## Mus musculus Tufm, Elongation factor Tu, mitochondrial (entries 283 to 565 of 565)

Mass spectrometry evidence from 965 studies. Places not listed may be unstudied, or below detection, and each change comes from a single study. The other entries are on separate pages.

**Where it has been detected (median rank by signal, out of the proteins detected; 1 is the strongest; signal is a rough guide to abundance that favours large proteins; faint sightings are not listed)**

* caudate putamen [#310 of 1500 (1 study)]
* intestine [#630 of 6000 (4 studies, 160 to 980)]
* dentate gyrus [#500 of 3800 (2 studies, 420 to 590)]
* heart endothelial cells [#240 of 820 (1 study)]
* calvarial osteoblasts [#580 of 4800 (1 study)]
* hippocampal slice culture [#350 of 1800 (1 study)]
* muscle stem cells [#640 of 5900 (2 studies, 460 to 820)]
* forepaw [#500 of 3500 (1 study)]
* liver endothelial cells [#540 of 4100 (1 study)]
* late 1-cell embryo [#620 of 5200 (2 studies, 600 to 640)]
* aortic arch [#380 of 1900 (2 studies, 320 to 440)]
* MII oocytes [#530 of 3800 (4 studies, 330 to 670)]
* middle cerebral artery [#290 of 1100 (1 study)]
* suprachiasmatic nucleus [#340 of 1500 (1 study)]
* γδT17 cells [#680 of 6100 (1 study)]
* cochlea [#320 of 1300 (1 study)]
* ileum (Mus musculus with Schistosoma mansoni) [#290 of 1100 (1 study)]
* 4-cell embryo [#370 of 1700 (4 studies, 330 to 520)]
* C2C12 myotubes [#550 of 3700 (4 studies, 290 to 690)]
* 3T3-L1 adipocytes [#490 of 3000 (1 study)]
* dentate gyrus granule cell layer [#560 of 3700 (1 study)]
* 2-cell embryo [#400 of 1800 (2 studies, 380 to 400)]
* Hoxb8-derived neutrophils [#580 of 3900 (1 study)]
* femur [#570 of 3700 (2 studies, 490 to 650)]
* cecal submucosal edema [#420 of 2100 (1 study)]
* MIN6 cells [#700 of 5600 (2 studies, 240 to 1200)]
* full-grown oocytes [#530 of 3200 (2 studies, 500 to 560)]
* lacrimal gland [#360 of 1500 (1 study)]
* bone marrow-derived macrophages (Mus musculus with Mycobacterium avium) [#440 of 2100 (1 study)]
* granulosa cells [#540 of 3200 (1 study)]
* LSK hematopoietic stem and progenitor cells [#370 of 1500 (1 study)]
* MPC3 cells [#480 of 2500 (1 study)]
* intestinal smooth muscle [#300 of 960 (1 study)]
* embryonic heart ventricle [#220 of 500 (1 study)]
* 1-cell embryo [#440 of 2000 (2 studies, 430 to 450)]
* C2C12 myoblasts [#420 of 1700 (1 study)]
* oocytes [#460 of 2000 (7 studies, 89 to 730)]
* CLU177 cells [#660 of 4100 (1 study)]
* skeletal muscle endothelial cells [#300 of 810 (1 study)]
* cortical GFP-negative cells [#660 of 3900 (2 studies, 400 to 920)]
* CT26 cells [#480 of 2100 (1 study)]
* metaphase II oocytes [#430 of 1600 (1 study)]
* bone marrow neutrophils [#660 of 3700 (4 studies, 490 to 770)]
* lens [#600 of 3100 (2 studies, 540 to 660)]
* Pfa1 embryonic fibroblasts [#480 of 1900 (1 study)]
* lung endothelial cells [#330 of 900 (1 study)]
* leukemia stem cells [#870 of 6100 (2 studies, 400 to 1300)]
* T-cell blasts [#730 of 4100 (1 study)]
* prostate [#640 of 3100 (2 studies, 620 to 650)]
* cortical cultures [#790 of 4200 (1 study)]
* sperm [#790 of 4200 (3 studies, 270 to 1900)]
* renal proximal tubule cells [#550 of 2000 (1 study)]
* blood myeloid cells [#950 of 6000 (1 study)]
* skin [#640 of 2600 (4 studies, 600 to 740)]
* J774A.1 cells (Mus musculus with Mycobacterium smegmatis) [#280 of 430 (1 study)]
* bone marrow stromal cells [#380 of 800 (1 study)]
* RAW264.7 cells (Mus musculus with Streptococcus suis) [#740 of 2800 (1 study)]
* back skin dermis [#620 of 1900 (1 study)]
* intestinal crypt (Paneth cell-enriched) [#450 of 1000 (1 study)]
* cortical projection neurons [#540 of 1400 (1 study)]
* nucleus pulposus [#970 of 4300 (1 study)]
* superior mesenteric artery [#740 of 2400 (1 study)]
* small mesenteric artery [#490 of 1100 (1 study)]
* cerebral microvessels [#720 of 2300 (1 study)]
* reticulocytes [#680 of 2000 (1 study)]
* lung neutrophils [#970 of 4000 (2 studies, 880 to 1000)]
* cortical cultures (Mus musculus with Human alphaherpesvirus 1) [#1000 of 4100 (1 study)]
* monocytic MDSCs [#690 of 1900 (1 study)]
* synovial fluid cells [#910 of 3100 (1 study)]
* intestinal dendritic cells [#390 of 580 (1 study)]
* mast cells [#1500 of 6600 (1 study)]
* cornea [#620 of 1100 (1 study)]
* hippocampal graft (Homo sapiens with Mus musculus) [#1600 of 7600 (1 study)]
* ear dermis [#830 of 2000 (1 study)]
* cone photoreceptors [#630 of 1100 (1 study)]
* gonadal white adipose tissue [#640 of 1000 (1 study)]
* cerebrospinal fluid [#1100 of 1700 (2 studies, 300 to 1800)]
* mammary tumor cells [#1400 of 2800 (2 studies, 950 to 1800)]
* pancreatic ductal adenocarcinoma xenograft (Homo sapiens with Mus musculus) [#1900 of 2800 (1 study)]
* mammary xenograft tumor (Homo sapiens with Mus musculus) [#3300 of 8100 (1 study)]

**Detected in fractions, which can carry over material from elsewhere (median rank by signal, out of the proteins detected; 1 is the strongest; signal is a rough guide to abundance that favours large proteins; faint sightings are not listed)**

* heart, decellularized extracellular matrix [#47 of 2600 (1 study)]
* small intestinal epithelial cells, membranes [#81 of 6400 (1 study)]
* brown adipocytes, mitochondria [#61 of 3200 (1 study)]
* kidney, mitochondria [#42 of 1100 (2 studies, 31 to 54)]
* liver, extracellular matrix [#75 of 2800 (1 study)]
* mesothelial cells, membranes [#110 of 6000 (1 study)]
* kidney tubular epithelial cells, mitochondria [#53 of 1400 (1 study)]
* striatum, synaptic mitochondria [#49 of 1000 (1 study)]
* hippocampus, autophagic vesicles [#71 of 1800 (1 study)]
* heart left ventricle, soluble fraction [#100 of 3800 (1 study)]
* brain, mitochondria [#81 of 2400 (3 studies, 55 to 96)]
* cerebral cortex, synaptic fraction [#78 of 1700 (1 study)]
* brown adipose tissue, mitochondria [#65 of 1100 (7 studies, 50 to 100)]
* prefrontal cortex, synaptic membranes [#110 of 3100 (1 study)]
* cerebellum, synaptic membranes [#120 of 3000 (1 study)]
* kidney, nuclear extract [#190 of 7200 (1 study)]
* kidney, extracted fraction [#110 of 2300 (1 study)]
* heart, mitochondria [#70 of 890 (14 studies, middle half 59 to 97)]
* synaptosomes [#110 of 2300 (2 studies, 110 to 120)]
* cerebral cortex, synaptosomes [#190 of 6400 (2 studies, 120 to 250)]
* brain and spinal cord, myelin [#160 of 4400 (1 study)]
* gastrocnemius muscle, soluble fraction [#160 of 4300 (1 study)]
* primary myoblasts, cytoplasm [#150 of 3800 (1 study)]
* bone marrow, membranes [#240 of 8500 (1 study)]
* cerebral cortex, synaptoneurosomes [#190 of 5500 (2 studies, 93 to 290)]
* retina, membranes [#170 of 4200 (1 study)]
* skeletal muscle, mitochondria [#72 of 680 (2 studies, 52 to 92)]
* hippocampus, synaptosomes [#180 of 3900 (6 studies, 120 to 530)]
* liver, mitochondria [#120 of 1600 (9 studies, middle half 80 to 180)]
* GT1-7 cells, mitochondria [#170 of 3400 (1 study)]
* hippocampus, synaptic membranes [#160 of 2900 (1 study)]
* liver, nuclear extract [#240 of 6500 (1 study)]
* hippocampus, FACS-sorted mossy fiber synaptosomes [#150 of 2400 (1 study)]
* splenic dendritic cells, intracellular compartment [#120 of 1500 (1 study)]
* brain, synaptoneurosomes [#200 of 4300 (1 study)]
* retina photoreceptor segments, photoreceptor segments [#170 of 3000 (1 study)]
* brain, synaptic vesicles [#180 of 3100 (1 study)]
* striatum, synaptosomes [#220 of 4300 (2 studies, 160 to 280)]
* striatum synaptosomes, synaptosomes [#170 of 2500 (1 study)]
* brain, mitochondrial-derived vesicles [#62 of 330 (1 study)]
* skeletal muscle, soluble fraction [#190 of 3100 (1 study)]
* liver, cytoplasm [#300 of 6600 (1 study)]
* hepatic stellate cells, membranes [#230 of 3900 (1 study)]
* C2C12 cells, cytoplasm [#320 of 6900 (1 study)]
* brain, membranes [#240 of 3900 (3 studies, 200 to 300)]
* brain, synaptosomes [#160 of 1800 (1 study)]
* primary hepatocytes, insoluble fraction [#180 of 2200 (1 study)]
* brain microvessels, microvascular fragments [#380 of 9100 (1 study)]
* heart, membranes [#250 of 3800 (2 studies, 140 to 360)]
* heart, integral membranes [#130 of 1100 (1 study)]
* cortical neuron soma, soma [#310 of 5800 (1 study)]
* embryonic fibroblasts, membranes [#250 of 3700 (1 study)]
* striatum, synaptic membranes [#220 of 2700 (2 studies, 190 to 240)]
* spinal cord, insoluble fraction [#270 of 3800 (1 study)]
* brain endothelial cells, extracellular vesicles [#300 of 4900 (1 study)]
* intestinal organoids, mitochondria [#220 of 2700 (1 study)]
* frontal cortex, synaptosomes [#240 of 3000 (1 study)]
* skeletal muscle, myofibrillar fraction [#160 of 1100 (1 study)]
* embryonic stem cells, cytosol [#280 of 3300 (1 study)]
* urinary bladder, integral membranes [#220 of 1800 (1 study)]
* GT1-7 cells, light organelle pellet [#300 of 3500 (1 study)]
* stem cells, chromatin [#330 of 4300 (1 study)]
* embryonic stem cells, cell surface [#160 of 1000 (1 study)]
* cerebellar neurons, axons [#170 of 1100 (1 study)]
* pancreas, soluble fraction [#320 of 4000 (1 study)]
* striatum, crude synaptosomes [#150 of 830 (1 study)]
* hippocampus, P2 membrane fraction [#280 of 2900 (1 study)]
* cerebral cortex, synaptic membranes [#180 of 1100 (1 study)]
* forebrain, integral membranes [#240 of 1900 (1 study)]
* skeletal muscle, cytosol [#220 of 1500 (1 study)]
* inferior colliculus, synaptosome-enriched P2 fraction [#400 of 4700 (1 study)]
* embryonic stem cells, mitotic chromosomes [#340 of 3100 (1 study)]
* lung, nuclear extract [#520 of 7400 (1 study)]
* 4T1 cells, big extracellular vesicles [#150 of 620 (1 study)]
* cortical neuron neurites, neurites [#420 of 4500 (1 study)]
* RAW264.7 cells, phagosomes [#350 of 2800 (1 study)]
* skeletal muscle, integral membranes [#220 of 1100 (1 study)]
* lung, soluble fraction [#310 of 1900 (1 study)]
* brain, myelin [#280 of 1600 (1 study)]
* spleen, integral membranes [#340 of 2200 (1 study)]
* cortical neurons, axons [#280 of 1100 (1 study)]
* liver, membranes [#510 of 3500 (1 study)]
* skeletal muscle, insoluble fraction [#360 of 1800 (1 study)]
* cortical neurons, membranes [#390 of 1900 (1 study)]
* splenic dendritic cells, plasma membrane [#370 of 1400 (1 study)]
* induced regulatory T cells, cell surface [#490 of 2400 (1 study)]
* embryonic stem cells, nuclear extract [#580 of 3200 (2 studies, 330 to 820)]
* hippocampus, cytosol [#900 of 7800 (1 study)]
* gonadal white adipocytes, culture medium [#850 of 6900 (1 study)]
* brain, nucleus [#580 of 3100 (1 study)]
* bone marrow-derived macrophages, phagosomes [#480 of 2100 (1 study)]
* lung, insoluble fraction [#470 of 2000 (1 study)]
* retina outer nuclear layer, outer nuclear layer [#600 of 3200 (1 study)]
* intestine, integral membranes [#480 of 1900 (1 study)]
* small intestinal epithelial cells, cytosol [#770 of 4900 (1 study)]
* cerebral cortex, cytosol [#1000 of 8200 (1 study)]
* Engelbreth-Holm-Swarm sarcoma, extracellular matrix [#460 of 1600 (1 study)]
* iKras PDAC cells, OOPS organic phase [#580 of 2600 (1 study)]
* embryonic stem cells, nucleus [#850 of 5400 (2 studies, 700 to 1000)]
* iKras PDAC cells, RNA-bound proteins (OOPS interface) [#600 of 2600 (1 study)]
* E0771 LM2 cells, plasma membrane [#700 of 3300 (1 study)]
* kidney, integral membranes [#520 of 1700 (1 study)]
* lung, integral membranes [#580 of 2200 (1 study)]
* tail tendon, soluble fraction [#640 of 2600 (1 study)]
* pluripotent stem cells, chromatin [#1000 of 5600 (1 study)]
* liver, post-nuclear supernatant [#970 of 3800 (1 study)]
* MH-S cells, extracellular vesicles [#1000 of 4300 (1 study)]
* C2C12 cells, nucleus [#1500 of 5800 (1 study)]
* embryonic stem cells, chromatin [#1600 of 6100 (2 studies, 1100 to 2100)]

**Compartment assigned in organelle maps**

* mitochondrion [cortical neurons, kidney, liver, tibialis anterior muscle, E14TG2a cells, RAW264.7 cells]

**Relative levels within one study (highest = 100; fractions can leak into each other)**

* heart mitochondria 100, brown adipose tissue mitochondria 70, kidney mitochondria 65, liver mitochondria 42
* blastocyst 100, morula 67, 8-cell embryo 49, 4-cell embryo 48, down to 1-cell embryo 32
* right ventricle 100, left ventricle 99, left atrium 44, right atrium 39
* intestinal villus 100, intestinal smooth muscle 62, intestinal crypt (Paneth cell-enriched) 35
* kidney 100, lung 51, spleen 24, thymus 23
* kidney 100, liver 64, brain 54
* heart 100, kidney 61, skeletal muscle 50, liver 36, down to lung 11
* dorsal spinal cord 100, dorsal root ganglion 49, sciatic nerve 38, paw skin 31
* fractions of 4T1 cells: blebbisomes 100, motile vesicles 16, 2800 g pellet 14, large extracellular vesicles 9, down to small extracellular vesicles 1

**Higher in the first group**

* blastocyst vs full-grown oocyte, in blastocysts from C57BL/6J female x PWK/PhJ male mice, cultured in vitro from 8-cell embryos vs full-grown oocytes of C57BL/6J female mice: 1.9-fold (n=2)
* 4 weeks vs 1 week of age, in brain of C57BL/6J mice: 2.1-fold (n=9)
* 12 weeks high-fat diet vs chow diet, in wild type, in brown adipose tissue of mice: 1.6-fold (n=4)
* insulin glargine vs vehicle, in Atm knockout, in cerebellum of adult mice: 1.5-fold (n=3)
* CYLD-deficient vs wild-type, day 3 of reprogramming, in mouse embryonic fibroblasts and early iPSC colonies during reprogramming with Yamanaka factors: 1.5-fold (n=3)
* CYLD-deficient vs wild-type, day 4 of reprogramming, in mouse embryonic fibroblasts and early iPSC colonies during reprogramming with Yamanaka factors: 1.5-fold (n=3)
* COX10 knockout vs wild type, in gastrocnemius muscle of adult male mice: 1.9-fold (n=3)
* 4 weeks vs 1 week of age, in kidney of C57BL/6J mice: 2.4-fold (n=10)
* DEN-induced tumor vs saline-treated liver, in mitochondria isolated from liver of adult C3H/HeJ mice: 1.8-fold (n=8)
* osmotic stress (sucrose 450 mosm/L, 24 h) vs control medium, both mock transfected, in mouse embryonic fibroblast (MEF) cells: 1.5-fold (n=5)
* 24 h 2D culture of primary hepatocytes vs whole liver, in primary hepatocytes isolated from liver of adult male C57BL/6NTac mice and 2D-cultured vs liver of adult male C57BL/6NTac mice: 3.2-fold (n=8)
* cold (5 °C) vs thermoneutral (30 °C), 3 weeks, in subcutaneous white adipose tissue of male C57BL/6J mice: 2.6-fold (n=5)

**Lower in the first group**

* low-quality vs standard-quality feeder layer, medium at 6 h, in conditioned medium of lethally irradiated mouse 3T3-J2 fibroblast feeder cells: 3.6-fold (n=3)
* Lactobacillus reuteri lysate vs untreated, day 8 of differentiation, in 3T3-L1 adipocytes differentiated in culture: 1.9-fold (n=4)
* Fa2h knockout vs wild type, at 13 months of age, in myelin purified from brains of mice: 1.4-fold (n=3)
* cold (6 °C) for 24 h vs thermoneutrality (30 °C), in crude mitochondrial fraction from brown adipose tissue of adult mice: 2-fold (n=3)
* cold (6 °C) for 3 days vs thermoneutrality (30 °C), in crude mitochondrial fraction from brown adipose tissue of adult mice: 1.9-fold (n=3)
* cold (6 °C) for 7 days vs thermoneutrality (30 °C), in crude mitochondrial fraction from brown adipose tissue of adult mice: 1.6-fold (n=3)
* Cct8 knockout vs wild type, resting, in naive CD4 T cells sorted from lymph nodes of mice: 2.1-fold (n=3)
* wild-type C. rodentium-attached cells (6 dpi) vs uninfected, in EpCAM+ colonic epithelial cells sorted from distal colon of C57BL/6 mice: 1.5-fold (n=3)
* Usp30 knockout vs wild type, IL-2 maintained, in in vitro activated cytotoxic T lymphocytes from mouse, maintained in IL-2: 5.1-fold (n=4)
* Usp30 knockout vs wild type, both restimulated with anti-CD3 for 4.5 h, in in vitro activated cytotoxic T lymphocytes from mouse, maintained in IL-2: 4.5-fold (n=4)
* Usp30 knockout vs wild type, both restimulated with anti-CD3 for 4.5 h plus cycloheximide, in in vitro activated cytotoxic T lymphocytes from mouse, maintained in IL-2: 5.4-fold (n=4)
* heterozygous Chchd10 mutant knock-in vs wild type, in heart tissue of mice: 1.7-fold (n=4)
* Polrmt knockout vs control, in Percoll-purified mitochondria from hearts of mice: 2-fold (n=9)
* Tfam knockout vs control, in Percoll-purified mitochondria from hearts of mice: 1.9-fold (n=2)
* Twnk knockout vs control, in Percoll-purified mitochondria from hearts of mice: 1.7-fold (n=3)
* AAV wild-type Rbm20 vs PBS, in wild-type mice, in hearts of mice: 1.4-fold (n=4)
* Rbm20 R636Q knock-in vs wild type, in NP-40 soluble fraction of left ventricles of 14-17 week old mice: 1.4-fold (n=6)
* Pam3CSK4 (100 ng/mL, 6 h) vs untreated, in immortalized bone-marrow-derived macrophages from mice: 1.5-fold (n=3)
* Pam3CSK4 priming then transfected lipid IVa vs untreated, in immortalized bone-marrow-derived macrophages from mice: 2.4-fold (n=3)
* unilateral ureteral obstruction vs sham operation, in kidney of adult mice: 2.8-fold (n=5)
* Fbxl4 knockout vs wild type, in liver of 1-year-old mice: 1.6-fold (n=3)
* IMT vs vehicle, both on a chow diet, in liver tissue of adult male C57BL/6N mice on a chow diet: 1.9-fold (n=3)
* IMT vs vehicle, both on a high-fat diet, in liver tissue of adult male C57BL/6N mice on a high-fat diet: 1.7-fold (n=3)
* IMT vs vehicle, both on a chow diet, in ultrapure mitochondria isolated from liver of adult male C57BL/6N mice on a chow diet: 2-fold (n=3)
* IMT vs vehicle, both on a high-fat diet, in ultrapure mitochondria isolated from liver of adult male C57BL/6N mice on a high-fat diet: 2.2-fold (n=3)
* hepatocyte Tsc1 knockout with RagA GTP vs wild type, in livers of adult female mice after 24 h fasting: 1.3-fold (n=4)
* IgE and IL-4 vs untreated, in cultured primary mouse mast cells: 1.5-fold (n=4)
* monocytic MDSC vs TAM, in purified monocytic myeloid-derived suppressor cells differentiated ex vivo from bone marrow of C57BL/6 mice vs ex vivo differentiated bone marrow-derived myeloid cells of C57BL/6 mice cultured in B16F0-MCSF conditioned medium: 2.6-fold (n=3)
* valinomycin vs vehicle, in mouse NIH-3T3 fibroblasts: 1.8-fold (n=3)
* postnatal day 5 vs day 2, in oocytes isolated from mouse ovaries: 1.7-fold (n=6)
* Pkp2 conditional knockout vs control, in right ventricle of mice: 1.7-fold (n=5)
* high-fat diet in low responders vs control diet, in visceral white adipose tissue of adult male C57BL/6 mice: 1.5-fold (n=6)

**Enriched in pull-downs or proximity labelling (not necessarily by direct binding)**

* Twinkle-APEX2 vs empty vector, in APEX2 proximity-labelling streptavidin pull-downs from mouse C2C12 myoblasts: 18-fold (n=3)
* Twinkle-K320E-APEX2 vs empty vector, in APEX2 proximity-labelling streptavidin pull-downs from mouse C2C12 myoblasts: 27-fold (n=3)
* FLNc d18-21 pull-down vs FLNc d1-3 pull-down, in pull-downs with recombinant human FLNc domains from lysates of differentiated mouse C2 myotubes: 6.8-fold (n=5)
* wild-type bait pull-down vs control pull-down, in affinity pull-downs from cultured mouse cells: 4.4-fold (n=3)
* TBK1 pull-down vs GFP alone, in affinity pull-downs from cultured mouse cells: 2.4-fold (n=8)
* TUBA4A pull-down vs GFP alone, in affinity pull-downs from cultured mouse cells: 5.4-fold (n=8)
* ATG7(2) pull-down vs empty vector pull-down, in anti-FLAG pull-downs from Atg7 knockout mouse embryonic fibroblasts: 3.2-fold (n=3)
* KLF5 antibody pull-down vs IgG control, in anti-KLF5 and control IgG immunoprecipitations from mouse E14 embryonic stem cells: 3.1-fold (n=3)
* photocatalyst CAT-S labeling vs no-catalyst control, in streptavidin pull-downs of mitochondrial proximity-labeled proteins from dissociated kidney cells of healthy C57BL/6 mice: 2.1-fold (n=3)
* anti-Z-AAT immunoprecipitation in PiZ mice vs in wild-type mice, in anti-human alpha-1 antitrypsin immunoprecipitates from livers of male C57BL/6J mice: 3.9-fold (n=4)
* HA-FLAG-CCNF pull-down vs HA-FLAG-TBC1D7 pull-down, in anti-HA pull-downs from mouse N2a cells stably expressing HA-FLAG-tagged proteins: 3.3-fold (n=3)
* 3XFLAG-TAZ pull-down vs 3XFLAG-Ruby pull-down, in anti-FLAG pull-downs from conditionally immortalized mouse podocytes (hsMPs) expressing 3XFLAG-tagged protein: quantified only in TAZ bait (n=5)
* CHD1 antibody pull-down vs IgG control pull-down, in anti-CHD1 pull-downs of crosslinked chromatin from mouse prostate adenocarcinoma epithelial cells vs anti-IgG pull-downs of crosslinked chromatin from mouse prostate adenocarcinoma epithelial cells: 3-fold (n=2)
* SSBP1 antibody vs PABPC1 antibody, in antibody-guided proximity-labeling pull-downs from mouse RAW264.7 macrophage cells: 3.7-fold (n=3)
* TurboID-TTP pull-down vs TurboID alone, both after epoxomicin for 4 h, in streptavidin pull-downs of biotinylated proteins from mouse RAW264.7 macrophage cells expressing TurboID: 2.1-fold (n=3)

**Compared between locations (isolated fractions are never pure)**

* big EVs vs small EVs, in Mus musculus 4T1 cells: quantified only in big EVs (n=3)
* MoVes vs small EVs, in extracellular vesicles from mouse 4T1 breast cancer cells: 13-fold higher (n=3)
* dorsal spinal cord vs dorsal root ganglia, in Mus musculus: 2-fold higher (n=6)
* heart vs brown adipose tissue, in Mus musculus mitochondria: 1.6-fold higher (n=5)
* heart vs skeletal muscle, in Mus musculus: 1.5-fold higher (n=4)
* crypt region (Paneth cell-enriched) vs villi, in laser-capture microdissected regions of mouse small intestine: 2.6-fold lower (n=3)
* kidney vs liver, in Mus musculus mitochondria: 1.6-fold higher (n=5)
* kidney vs brain, in Mus musculus: 1.8-fold higher (n=2)
* kidney vs liver, ZT7, in Mus musculus nuclear extract: 1.6-fold higher (n=3)
* abscess vs cortex, 4 days post infection, in Mus musculus: 2.4-fold lower (n=3)
* left atrium vs left ventricle, in heart tissue of mice: 2.2-fold lower (n=3)
* liver vs heart, in Mus musculus mitochondria: 2.4-fold lower (n=5)
* liver vs kidney, in Mus musculus: 1.3-fold lower (n=4)
* lung vs kidney, in Mus musculus: 2.2-fold lower (n=3)
* lung vs liver, ZT7, in Mus musculus nuclear extract: 2.1-fold lower (n=3)
* lung vs liver, ZT10, in Mus musculus nuclear extract: 4.2-fold lower (n=3)
* nucleus vs whole cell input, in mouse neural stem cells: 1.5-fold lower (n=4)
* outer nuclear layer vs photoreceptor segments, in control mice, in Mus musculus: 4.6-fold lower (n=6)
* right atrium vs right ventricle, in heart tissue of mice: 2.5-fold lower (n=3)
* epithelial cell-enriched fraction vs whole jejunum tissue, in Mus musculus: 1.9-fold higher (n=9)
* TIS vs parental cell lysate, in Mus musculus T-cell blasts: 5.5-fold lower (n=3)
* exosomes vs parental cell lysate, in Mus musculus T-cell blasts: 5.8-fold lower (n=3)
* exosomes vs parental cell lysate, in Mus musculus T-cell blasts: 21-fold lower (n=3)
* tendon vs central muscle, in soleus muscle of mice, dissected into parts: 1.9-fold lower (n=4)

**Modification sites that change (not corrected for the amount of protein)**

* K286 lactylation (Q8BFR5): controlled cortical impact vs sham, in cortex of mice: 1.6-fold higher (n=5)